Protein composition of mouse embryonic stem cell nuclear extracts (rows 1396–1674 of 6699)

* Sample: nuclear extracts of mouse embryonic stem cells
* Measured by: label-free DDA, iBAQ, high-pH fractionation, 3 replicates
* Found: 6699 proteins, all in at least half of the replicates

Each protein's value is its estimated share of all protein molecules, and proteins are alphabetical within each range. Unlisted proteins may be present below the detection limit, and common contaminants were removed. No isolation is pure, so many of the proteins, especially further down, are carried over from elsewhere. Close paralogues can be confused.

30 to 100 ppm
* 2310022A10Rik Uncharacterized protein C19orf47 homolog [Q8R3Y5]
* A430005L14Rik UPF0688 protein C1orf174 homolog [Q80WR5]; annotated in: nucleus
* Aars1 Alanine--tRNA ligase, cytoplasmic [Q8BGQ7]; annotated in: cytoplasm and nucleus
* Abt1 Activator of basal transcription 1 [Q9QYL7]; annotated in: nucleus and nucleolus
* Aco2 Aconitate hydratase, mitochondrial [Q99KI0]; annotated in: mitochondrion
* Actb Actin, cytoplasmic 1 [P60710]; annotated in: cytoplasm and cytoskeleton
* Aebp2 Zinc finger protein AEBP2 [Q9Z248]; annotated in: nucleus
* Afg3l2 Mitochondrial inner membrane m-AAA protease component AFG3L2 [Q8JZQ2]; annotated in: mitochondrion
* Agtrap Type-1 angiotensin II receptor-associated protein [Q9WVK0]; annotated in: endoplasmic reticulum and Golgi
* Ahdc1 Transcription factor Gibbin [Q6PAL7]; annotated in: nucleus and chromosome
* Aimp2 Aminoacyl tRNA synthase complex-interacting multifunctional protein 2 [Q8R3V2]
* Alkbh5 RNA demethylase ALKBH5 [Q3TSG4]; annotated in: nucleus
* Alpl Alkaline phosphatase, tissue-nonspecific isozyme [P09242]; annotated in: cell membrane and extracellular vesicle membrane
* Anapc7 Anaphase-promoting complex subunit 7 [Q9WVM3]; annotated in: cytoplasm and cytoskeleton
* Anxa4 Annexin A4 [P97429]; annotated in: zymogen granule membrane
* Ap2a2 AP-2 complex subunit alpha-2 [P17427]; annotated in: cell membrane and membrane
* Apoo MICOS complex subunit Mic26 [Q9DCZ4]; annotated in: mitochondrion and endoplasmic reticulum
* Arln Sarcoplasmic/endoplasmic reticulum calcium ATPase regulator ARLN [Q99M08]; annotated in: endoplasmic reticulum
* Armc1 Armadillo repeat-containing protein 1 [Q9D7A8]; annotated in: cytoplasm and mitochondrion
* Arpc5 Actin-related protein 2/3 complex subunit 5 [Q9CPW4]; annotated in: cytoplasm and cytoskeleton
* Arpc5l Actin-related protein 2/3 complex subunit 5-like protein [Q9D898]; annotated in: cytoplasm and cytoskeleton
* Asf1a Histone chaperone ASF1A [Q9CQE6]; annotated in: nucleus and chromosome
* Atad2 ATPase family AAA domain-containing protein 2 [Q8CDM1]; annotated in: nucleus
* Atf2 Cyclic AMP-dependent transcription factor ATF-2 [P16951]; annotated in: nucleus and cytoplasm
* Atic Bifunctional purine biosynthesis protein ATIC [Q9CWJ9]; annotated in: cytoplasm and cytosol
* Atp6v1g1 V-type proton ATPase subunit G 1 [Q9CR51]; annotated in: apical cell membrane
* Bod1l Biorientation of chromosomes in cell division protein 1-like 1 [E9Q6J5]; annotated in: chromosome
* Cactin Splicing factor Cactin [Q9CS00]; annotated in: nucleus and cytoplasm
* Cald1 Caldesmon 1 [Q8VCQ8]
* Capg Macrophage-capping protein [P24452]; annotated in: nucleus and cytoplasm
* Ccdc124 Coiled-coil domain-containing protein 124 [Q9D8X2]; annotated in: cytoplasm and cytoskeleton
* Ccnk Cyclin-K [O88874]; annotated in: nucleus
* Cdc37 Hsp90 co-chaperone Cdc37 [Q61081]; annotated in: cytoplasm
* Cdc42 Cell division control protein 42 homolog [P60766]; annotated in: cell membrane and midbody
* Cdk12 Cyclin-dependent kinase 12 [Q14AX6]; annotated in: nucleus
* Cdk9 Cyclin-dependent kinase 9 [Q99J95]; annotated in: nucleus and cytoplasm
* Cenpq Centromere protein Q [Q9CPQ5]; annotated in: nucleus and chromosome
* Cetn2 Centrin-2 [Q9R1K9]; annotated in: cytoplasm and cytoskeleton
* Chchd6 MICOS complex subunit Mic25 [Q91VN4]; annotated in: mitochondrion
* Chd8 Chromodomain-helicase-DNA-binding protein 8 [Q09XV5]; annotated in: nucleus
* Ckap5 Cytoskeleton-associated protein 5 [A2AGT5]; annotated in: cytoplasm and cytoskeleton
* Cnot1 CCR4-NOT transcription complex subunit 1 [Q6ZQ08]; annotated in: cytoplasm and p-body
* Cnot9 CCR4-NOT transcription complex subunit 9 [Q9JKY0]; annotated in: nucleus and cytoplasm
* Copa Coatomer subunit alpha [Q8CIE6]; annotated in: cytoplasm and Golgi
* Copb1 Coatomer subunit beta [Q9JIF7]; annotated in: cytoplasm and Golgi
* Copg1 Coatomer subunit gamma-1 [Q9QZE5]; annotated in: cytoplasm and cytosol
* Cpne3 Copine-3 [Q8BT60]; annotated in: nucleus and cytoplasm
* Cpsf4 Cleavage and polyadenylation specificity factor subunit 4 [Q8BQZ5]; annotated in: nucleus
* Crip2 Cysteine-rich protein 2 [Q9DCT8]
* Csrp1 Cysteine and glycine-rich protein 1 [P97315]; annotated in: nucleus
* Ctr9 RNA polymerase-associated protein CTR9 homolog [Q62018]; annotated in: nucleus
* Cwc25 Pre-mRNA-splicing factor CWC25 homolog [Q9DBF7]; annotated in: nucleus
* Cxxc1 CXXC-type zinc finger protein 1 [Q9CWW7]; annotated in: nucleus
* Cyb5a Cytochrome b5 [P56395]; annotated in: endoplasmic reticulum and microsome membrane
* Dbn1 Drebrin [Q9QXS6]; annotated in: cytoplasm and cell projection
* Dctn1 Dynactin subunit 1 [O08788]; annotated in: cytoplasm and cytoskeleton
* Ddx31 ATP-dependent DNA helicase DDX31 [Q6NZQ2]; annotated in: nucleus and nucleolus
* Ddx49 Probable ATP-dependent RNA helicase DDX49 [Q4FZF3]; annotated in: nucleus and nucleolus
* Dhx37 DEAH (Asp-Glu-Ala-His) box polypeptide 37 [Q6NZL1]
* Dlg1 Disks large homolog 1 [Q811D0]; annotated in: cell membrane and basolateral cell membrane
* Dlgap5 Disks large-associated protein 5 [Q8K4R9]; annotated in: nucleus and cytoplasm
* Dnajb11 DnaJ homolog subfamily B member 11 [Q99KV1]; annotated in: endoplasmic reticulum
* Dnajc17 DnaJ homolog subfamily C member 17 [Q91WT4]; annotated in: cytoplasm and nucleus
* Dr1 Protein Dr1 [Q91WV0]; annotated in: nucleus
* Dynlrb1 Dynein light chain roadblock-type 1 [P62627]; annotated in: cytoplasm and cytoskeleton
* Dynlt1 Dynein light chain Tctex-type 1 [P51807]; annotated in: Golgi and cytoplasm
* Edc3 Enhancer of mRNA-decapping protein 3 [Q8K2D3]; annotated in: cytoplasm and p-body
* Ehmt2 Histone-lysine N-methyltransferase EHMT2 [Q9Z148]; annotated in: nucleus and chromosome
* Eif4enif1 Eukaryotic translation initiation factor 4E transporter [Q9EST3]; annotated in: cytoplasm and nucleus
* Elavl2/Elavl4 ELAV-like protein 2 [Q60899]
* Elovl1 Very long chain fatty acid elongase 1 [Q9JLJ5]; annotated in: endoplasmic reticulum
* Emc1 ER membrane protein complex subunit 1 [Q8C7X2]; annotated in: endoplasmic reticulum
* Emc7 Endoplasmic reticulum membrane protein complex subunit 7 [Q9EP72]; annotated in: endoplasmic reticulum
* Ep300 Histone acetyltransferase p300 [B2RWS6]; annotated in: cytoplasm and nucleus
* Epn1 Epsin-1 [Q80VP1]; annotated in: cytoplasm and cell membrane
* Eri1 3'-5' exoribonuclease 1 [Q7TMF2]; annotated in: cytoplasm and nucleus
* Etfa Electron transfer flavoprotein subunit alpha, mitochondrial [Q99LC5]; annotated in: mitochondrion
* Fam169a Soluble lamin-associated protein of 75 kDa [Q5XG69]; annotated in: nucleus
* Fam98b Protein FAM98B [Q80VD1]; annotated in: nucleus and cytoplasm
* Ftl1 Ferritin light chain 1 [P29391]; annotated in: cytoplasm and cytoplasmic vesicle
* Gart Trifunctional purine biosynthetic protein adenosine-3 [Q64737]
* Gdi2 Rab GDP dissociation inhibitor beta [Q61598]; annotated in: cytoplasm and membrane
* Ghitm Growth hormone-inducible transmembrane protein [Q91VC9]; annotated in: mitochondrion
* Gja1 Gap junction alpha-1 protein [P23242]; annotated in: cell membrane and cell junction
* Gle1 mRNA export factor GLE1 [Q8R322]; annotated in: nucleus and cytoplasm
* Gmps GMP synthase [glutamine-hydrolyzing] [Q3THK7]; annotated in: cytoplasm and cytosol
* Gng3 Guanine nucleotide-binding protein G(I)/G(S)/G(O) subunit gamma-3 [P63216]; annotated in: cell membrane
* Gng5 Guanine nucleotide-binding protein G(I)/G(S)/G(O) subunit gamma-5 [Q80SZ7]; annotated in: cell membrane
* Golga2 Golgin subfamily A member 2 [Q921M4]; annotated in: Golgi and endoplasmic reticulum
* Got2 Aspartate aminotransferase, mitochondrial [P05202]; annotated in: mitochondrion and cell membrane
* Gpatch1 G patch domain-containing protein 1 [Q9DBM1]
* Gpatch4 G patch domain-containing protein 4 [Q3TFK5]
* Gpi Glucose-6-phosphate isomerase [P06745]; annotated in: cytoplasm and secreted
* Grsf1 G-rich sequence factor 1 [Q8C5Q4]; annotated in: mitochondrion
* Gtf2a1 Transcription initiation factor IIA subunit 1 [Q99PM3]; annotated in: nucleus
* Gtse1 G2 and S phase-expressed protein 1 [Q8R080]; annotated in: cytoplasm and cytoskeleton
* H1-6 Histone H1t [Q07133]; annotated in: nucleus and chromosome
* Hacd2 Very-long-chain (3R)-3-hydroxyacyl-CoA dehydratase 2 [Q9D3B1]; annotated in: endoplasmic reticulum
* Hadh Hydroxyacyl-coenzyme A dehydrogenase, mitochondrial [Q61425]; annotated in: mitochondrion and nucleus
* Hat1 Histone acetyltransferase type B catalytic subunit [Q8BY71]; annotated in: nucleus and mitochondrion
* Hexim1 Protein HEXIM1 [Q8R409]; annotated in: nucleus and cytoplasm
* Hist2h2aa1/H2ac20 Histone H2A type 2-A [Q6GSS7]; annotated in: nucleus and chromosome
* Hmg20a High mobility group protein 20A [Q9DC33]; annotated in: nucleus
* Hmmr Hyaluronan mediated motility receptor [Q00547]; annotated in: cell surface and cytoplasm
* Hnrnph3 Heterogeneous nuclear ribonucleoprotein H3 [D3YWT1]
* Hsd17b12 Very-long-chain 3-oxoacyl-CoA reductase [O70503]; annotated in: endoplasmic reticulum
* Hypk Huntingtin-interacting protein K [Q9CR41]; annotated in: nucleus and cytoplasm
* Idh3a Isocitrate dehydrogenase [NAD] subunit alpha, mitochondrial [Q9D6R2]; annotated in: mitochondrion
* Ing1 Inhibitor of growth protein 1 [Q9QXV3]; annotated in: nucleus
* IntS13 Integrator complex subunit 13 [Q8QZV7]; annotated in: nucleus and cytoplasm
* Ints6 Integrator complex subunit 6 [Q6PCM2]; annotated in: nucleus and chromosome
* Ints9 Integrator complex subunit 9 [Q8K114]; annotated in: nucleus and cytoplasm
* Irf2bp1 Interferon regulatory factor 2-binding protein 1 [Q8R3Y8]; annotated in: nucleus
* Jmjd1c Probable JmjC domain-containing histone demethylation protein 2C [Q69ZK6]; annotated in: nucleus
* Klf16 Krueppel-like factor 16 [P58334]; annotated in: nucleus
* Lamtor1 Ragulator complex protein LAMTOR1 [Q9CQ22]; annotated in: lysosome and late endosome membrane
* Lamtor3 Ragulator complex protein LAMTOR3 [O88653]; annotated in: late endosome membrane
* Lap3 Cytosol aminopeptidase [Q9CPY7]; annotated in: cytoplasm
* Lars1 Leucine--tRNA ligase, cytoplasmic [Q8BMJ2]; annotated in: cytoplasm
* Letm1 Mitochondrial proton/calcium exchanger protein [Q9Z2I0]; annotated in: mitochondrion
* Lrrfip2 Leucine-rich repeat flightless-interacting protein 2 [Q91WK0]
* Lsg1 Large subunit GTPase 1 homolog [Q3UM18]; annotated in: cytoplasm and endoplasmic reticulum
* Lsm14a Protein LSM14 homolog A [Q8K2F8]; annotated in: cytoplasm and p-body
* Lsm14b Protein LSM14 homolog B [Q8CGC4]; annotated in: cytoplasm and cytoplasmic ribonucleoprotein granule
* Mavs Mitochondrial antiviral-signaling protein [Q8VCF0]; annotated in: mitochondrion and peroxisome
* Mecp2 Methyl-CpG-binding protein 2 [Q9Z2D6]; annotated in: nucleus
* Men1 Menin [O88559]; annotated in: nucleus
* Metap1 Methionine aminopeptidase 1 [Q8BP48]; annotated in: cytoplasm
* Metap2 Methionine aminopeptidase 2 [O08663]; annotated in: cytoplasm
* Mga MAX gene-associated protein [A2AWL7]; annotated in: nucleus
* Micos10 MICOS complex subunit Mic10 [Q7TNS2]; annotated in: mitochondrion
* Mlec Malectin [Q6ZQI3]; annotated in: endoplasmic reticulum
* Mmgt1 ER membrane protein complex subunit 5 [Q8K273]; annotated in: endoplasmic reticulum and Golgi
* Mpp7 MAGUK p55 subfamily member 7 [Q8BVD5]; annotated in: membrane and lateral cell membrane
* Mrpl15 Large ribosomal subunit protein uL15m [Q9CPR5]; annotated in: mitochondrion
* Mrpl24 Large ribosomal subunit protein uL24m [Q9CQ06]; annotated in: mitochondrion
* Mrpl9 Large ribosomal subunit protein bL9m [Q99N94]; annotated in: mitochondrion
* Mrps15 Small ribosomal subunit protein uS15m [Q9DC71]; annotated in: mitochondrion
* Mrps27 Small ribosomal subunit protein mS27 [Q8BK72]; annotated in: cytoplasm and mitochondrion
* Mrps30 Large ribosomal subunit protein mL65 [Q9D0G0]; annotated in: mitochondrion
* Mrps5 Small ribosomal subunit protein uS5m [Q99N87]; annotated in: mitochondrion
* Mrps7 Small ribosomal subunit protein uS7m [Q80X85]; annotated in: mitochondrion
* Mrrf Ribosome-recycling factor, mitochondrial [Q9D6S7]; annotated in: mitochondrion
* Msi2 RNA-binding protein Musashi homolog 2 [Q920Q6]; annotated in: cytoplasm
* Msn Moesin [P26041]; annotated in: cell membrane and cytoplasm
* Mtco1 Cytochrome c oxidase subunit 1 [P00397]; annotated in: mitochondrion
* Mtnd1 NADH-ubiquinone oxidoreductase chain 1 [P03888]; annotated in: mitochondrion
* Mtnd5 NADH-ubiquinone oxidoreductase chain 5 [P03921]; annotated in: mitochondrion
* Mybl2 Myb-related protein B [P48972]; annotated in: nucleus
* Napa Alpha-soluble NSF attachment protein [Q9DB05]; annotated in: cell membrane
* Nbn Nibrin [Q9R207]; annotated in: nucleus and chromosome
* Ncapg Non-SMC condensin I complex, subunit G [E9PWG6]
* Ncaph Condensin complex subunit 2 [Q8C156]; annotated in: nucleus and cytoplasm
* Ndufab1 Acyl carrier protein, mitochondrial [Q9CR21]; annotated in: mitochondrion
* Ndufb3 NADH dehydrogenase [ubiquinone] 1 beta subcomplex subunit 3 [Q9CQZ6]; annotated in: mitochondrion
* Ndufs6 NADH dehydrogenase [ubiquinone] iron-sulfur protein 6, mitochondrial [P52503]; annotated in: mitochondrion
* Ndufv3 NADH:ubiquinone oxidoreductase core subunit V3 [Q3U422]
* Nefh Neurofilament heavy polypeptide [P19246]; annotated in: cytoplasm and cytoskeleton
* Nelfa Negative elongation factor A [Q8BG30]; annotated in: nucleus
* Nelfe Negative elongation factor E [P19426]; annotated in: nucleus and chromosome
* Nfatc2ip NFATC2-interacting protein [O09130]; annotated in: nucleus and cytoplasm
* Nfrkb Nuclear factor related to kappa-B-binding protein [Q6PIJ4]; annotated in: nucleus
* Nkap NF-kappa-B-activating protein [Q9D0F4]; annotated in: nucleus
* Nkrf NF-kappa-B-repressing factor [Q8BY02]; annotated in: nucleus and nucleolus
* Nom1 Nucleolar MIF4G domain-containing protein 1 [Q3UFM5]; annotated in: nucleus and nucleolus
* Nsd1 Histone-lysine N-methyltransferase, H3 lysine-36 specific [O88491]; annotated in: nucleus and chromosome
* Nsfl1c NSFL1 cofactor p47 [Q9CZ44]; annotated in: nucleus and Golgi
* Nudc Nuclear migration protein nudC [O35685]; annotated in: cytoplasm and cytoskeleton
* Nudt16l1 Tudor-interacting repair regulator protein [Q8VHN8]; annotated in: nucleus
* Nup188 Nucleoporin NUP188 [Q6ZQH8]; annotated in: nucleus and nuclear pore complex
* Orc6 Origin recognition complex subunit 6 [Q66JV6]
* Otud4 OTU domain-containing protein 4 [B2RRE7]; annotated in: cytoplasm and nucleus
* Paics Bifunctional phosphoribosylaminoimidazole carboxylase/phosphoribosylaminoimidazole succinocarboxamide synthetase [Q9DCL9]
* Pak4 Serine/threonine-protein kinase PAK 4 [Q8BTW9]; annotated in: cytoplasm
* Palm3 Paralemmin-3 [A2TJV2]; annotated in: cytoplasm and cell membrane
* Pam16 Mitochondrial import inner membrane translocase subunit TIM16 [Q9CQV1]; annotated in: mitochondrion
* Parp2 Poly [ADP-ribose] polymerase 2 [O88554]; annotated in: nucleus and chromosome
* Paxbp1 PAX3- and PAX7-binding protein 1 [P58501]; annotated in: nucleus
* Pbrm1 Protein polybromo-1 [Q8BSQ9]; annotated in: nucleus
* Pcid2 PCI domain-containing protein 2 [Q8BFV2]; annotated in: cytoplasm and nucleus
* Pcm1 Pericentriolar material 1 protein [Q9R0L6]; annotated in: cytoplasm and cytoskeleton
* Pdia4 Protein disulfide-isomerase A4 [P08003]; annotated in: endoplasmic reticulum and melanosome
* Pgam5 Serine/threonine-protein phosphatase PGAM5, mitochondrial [Q8BX10]; annotated in: mitochondrion
* Pgrmc1 Membrane-associated progesterone receptor component 1 [O55022]; annotated in: microsome membrane and endoplasmic reticulum
* Phf5a PHD finger-like domain-containing protein 5A [P83870]; annotated in: nucleus
* Phf6 PHD finger protein 6 [Q9D4J7]; annotated in: nucleus and nucleolus
* Plk1 Serine/threonine-protein kinase PLK1 [Q07832]; annotated in: nucleus and chromosome
* Pml Protein PML [Q60953]; annotated in: nucleus and nucleoplasm
* Polr1f DNA-directed RNA polymerase I subunit RPA43 [Q78WZ7]; annotated in: nucleus and nucleolus
* Pop4 Ribonuclease P protein subunit p29 [Q9CR08]; annotated in: nucleus and nucleolus
* Ppil4 Peptidyl-prolyl cis-trans isomerase-like 4 [Q9CXG3]; annotated in: nucleus
* Ppp1cc Serine/threonine-protein phosphatase PP1-gamma catalytic subunit [P63087]; annotated in: cytoplasm and nucleus
* Ppp2r1b Serine/threonine-protein phosphatase 2A 65 kDa regulatory subunit A beta isoform [Q7TNP2]
* Prmt1 Protein arginine N-methyltransferase 1 [Q9JIF0]; annotated in: nucleus and nucleoplasm
* Psmc2 26S proteasome regulatory subunit 7 [P46471]; annotated in: cytoplasm
* Psmc5 26S proteasome regulatory subunit 8 [P62196]; annotated in: cytoplasm and nucleus
* Psmc6 26S proteasome regulatory subunit 10B [P62334]; annotated in: cytoplasm and nucleus
* Psme3 Proteasome activator complex subunit 3 [P61290]; annotated in: nucleus and cytoplasm
* Ptbp3 Polypyrimidine tract-binding protein 3 [Q8BHD7]
* Pum1 Pumilio homolog 1 [Q80U78]; annotated in: cytoplasm and p-body
* Pycr1 Pyrroline-5-carboxylate reductase 1, mitochondrial [Q922W5]; annotated in: mitochondrion
* Qser1 Glutamine and serine-rich protein 1 [A0A338P6K9]; annotated in: chromosome
* Rad51 DNA repair protein RAD51 homolog 1 [Q08297]; annotated in: nucleus and cytoplasm
* Rai14 Ankycorbin [Q9EP71]; annotated in: cytoplasm and cytoskeleton
* Ralb Ras-related protein Ral-B [Q9JIW9]; annotated in: cell membrane and midbody
* Ranbp3 Ran-binding protein 3 [Q9CT10]; annotated in: cytoplasm and nucleus
* Rars1 Arginine--tRNA ligase, cytoplasmic [Q9D0I9]; annotated in: cytoplasm and cytosol
* Rbbp5 Retinoblastoma-binding protein 5 [Q8BX09]; annotated in: nucleus
* Rbbp6 E3 ubiquitin-protein ligase RBBP6 [P97868]; annotated in: nucleus and nucleolus
* Rbm5 RNA-binding protein 5 [Q91YE7]; annotated in: nucleus
* Rbm7 RNA-binding protein 7 [Q9CQT2]; annotated in: nucleus and nucleoplasm
* Rbx1 E3 ubiquitin-protein ligase RBX1 [P62878]; annotated in: cytoplasm and nucleus
* Rfx1 MHC class II regulatory factor RFX1 [P48377]; annotated in: nucleus
* Rnf20 E3 ubiquitin-protein ligase BRE1A [Q5DTM8]; annotated in: nucleus
* Rpp25 Ribonuclease P protein subunit p25 [Q91WE3]; annotated in: nucleus and nucleolus
* Rsu1 Ras suppressor protein 1 [Q01730]
* Rtf2 Replication termination factor 2 [Q99K95]; annotated in: chromosome
* Sbds Ribosome maturation protein SBDS [P70122]; annotated in: cytoplasm and nucleus
* Scrib Protein scribble homolog [Q80U72]; annotated in: cell membrane and cell junction
* Sec62 Translocation protein SEC62 [Q8BU14]; annotated in: endoplasmic reticulum
* Senp1 Sentrin-specific protease 1 [P59110]; annotated in: nucleus and cytoplasm
* Sgf29 SAGA-associated factor 29 [Q9DA08]; annotated in: nucleus
* Sgo2a Shugoshin 2A [Q7TSY8]; annotated in: nucleus and chromosome
* Skic8 Superkiller complex protein 8 [Q9ERF3]; annotated in: nucleus and cytoplasm
* Slirp SRA stem-loop-interacting RNA-binding protein, mitochondrial [Q9D8T7]; annotated in: mitochondrion and nucleus
* Smad4 Mothers against decapentaplegic homolog 4 [P97471]; annotated in: cytoplasm and nucleus
* Smchd1 Structural maintenance of chromosomes flexible hinge domain-containing protein 1 [Q6P5D8]; annotated in: chromosome
* Snrnp27 U4/U6.U5 small nuclear ribonucleoprotein 27 kDa protein [Q8K194]; annotated in: nucleus
* Sod1 Superoxide dismutase [Cu-Zn] [P08228]; annotated in: cytoplasm and nucleus
* Sp2 Transcription factor Sp2 [Q9D2H6]; annotated in: nucleus
* Spag7 Sperm-associated antigen 7 [Q7TNE3]; annotated in: nucleus
* Srbd1 S1 RNA-binding domain-containing protein 1 [Q497V5]
* Srp19 Signal recognition particle 19 kDa protein [Q9D104]
* Srp68 Signal recognition particle subunit SRP68 [Q8BMA6]; annotated in: cytoplasm and nucleus
* Stt3a Dolichyl-diphosphooligosaccharide--protein glycosyltransferase subunit STT3A [P46978]; annotated in: endoplasmic reticulum
* Supv3l1 ATP-dependent RNA helicase SUPV3L1, mitochondrial [Q80YD1]; annotated in: nucleus and mitochondrion
* Surf4 Surfeit locus protein 4 [Q64310]; annotated in: endoplasmic reticulum and Golgi
* Taf10 Transcription initiation factor TFIID subunit 10 [Q8K0H5]; annotated in: nucleus
* Taf5 Transcription initiation factor TFIID subunit 5 [Q8C092]; annotated in: nucleus
* Taf6 Transcription initiation factor TFIID subunit 6 [Q62311]; annotated in: nucleus
* Taf7 Transcription initiation factor TFIID subunit 7 [Q9R1C0]; annotated in: nucleus
* Taf9 Transcription initiation factor TFIID subunit 9 [Q8VI33]; annotated in: nucleus
* Tbl2 Transducin beta-like protein 2 [Q9R099]
* Tbp/Tbpl2 TATA-box-binding protein [P29037]; annotated in: nucleus
* Tcf20 Transcription factor 20 [Q9EPQ8]; annotated in: nucleus
* Tfe3 Transcription factor E3 [Q64092]; annotated in: cytoplasm and cytosol
* Tfip11 Tuftelin-interacting protein 11 [Q9ERA6]; annotated in: cytoplasm and nucleus
* Thoc3 THO complex subunit 3 [Q8VE80]; annotated in: nucleus
* Tma7 Translation machinery-associated protein 7 [Q8K003]
* Tmco1 Calcium load-activated calcium channel [Q921L3]; annotated in: endoplasmic reticulum and Golgi
* Tmed2 Transmembrane emp24 domain-containing protein 2 [Q9R0Q3]; annotated in: cytoplasmic vesicle membrane and cytoplasmic vesicle
* Tmed9 Transmembrane emp24 domain-containing protein 9 [Q99KF1]; annotated in: endoplasmic reticulum and Golgi
* Tmod3 Tropomodulin-3 [Q9JHJ0]; annotated in: cytoplasm and cytoskeleton
* Trim33 E3 ubiquitin-protein ligase TRIM33 [Q99PP7]; annotated in: nucleus
* Trim71 E3 ubiquitin-protein ligase TRIM71 [Q1PSW8]; annotated in: cytoplasm and p-body
* Trmt112 Multifunctional methyltransferase subunit TRM112-like protein [Q9DCG9]; annotated in: nucleus and nucleoplasm
* Tubg1/Tubg2 Tubulin gamma-1 chain [P83887]; annotated in: cytoplasm and cytoskeleton
* Uba1 Ubiquitin-like modifier-activating enzyme 1 [Q02053]; annotated in: cytoplasm and mitochondrion
* Ube2n Ubiquitin-conjugating enzyme E2 N [P61089]; annotated in: nucleus and cytoplasm
* Ubp1 Upstream-binding protein 1 [Q811S7]; annotated in: nucleus
* Ubqln4 Ubiquilin-4 [Q99NB8]; annotated in: nucleus and cytoplasm
* Uchl5 Ubiquitin carboxyl-terminal hydrolase isozyme L5 [Q9WUP7]; annotated in: cytoplasm and nucleus
* Ung Uracil-DNA glycosylase [P97931]; annotated in: mitochondrion and nucleus
* Vti1b Vesicle transport through interaction with t-SNAREs homolog 1B [O88384]; annotated in: early endosome membrane and late endosome membrane
* Wac WW domain-containing adapter protein with coiled-coil [Q924H7]; annotated in: nucleus
* Wdr76 WD repeat-containing protein 76 [A6PWY4]
* Xrcc6 X-ray repair cross-complementing protein 6 [P23475]; annotated in: nucleus and chromosome
* Yap1 Transcriptional coactivator YAP1 [P46938]; annotated in: cytoplasm and nucleus
* Yars Tyrosine--tRNA ligase [A2A7S7]
* Yeats4 YEATS domain-containing protein 4 [Q9CR11]; annotated in: nucleus
* Zc3h8 Zinc finger CCCH domain-containing protein 8 [Q9JJ48]; annotated in: nucleus
* Zcchc10 Zinc finger CCHC domain-containing protein 10 [Q9CX48]
* Zdbf2 DBF4-type zinc finger-containing protein 2 homolog [Q5SS00]
* Zfp217 Zinc finger protein 217 [Q3U0X6]
* Zfp384 Zinc finger protein 384 [E9Q1A5]
* Znf143 Zinc finger protein 143 [O70230]; annotated in: nucleus
* Znf280c Zinc finger protein 280C [Q6P3Y5]; annotated in: nucleus
* Znf462 Zinc finger protein 462 [B1AWL2]; annotated in: nucleus
* Znf532 Zinc finger protein 532 [Q6NXK2]; annotated in: nucleus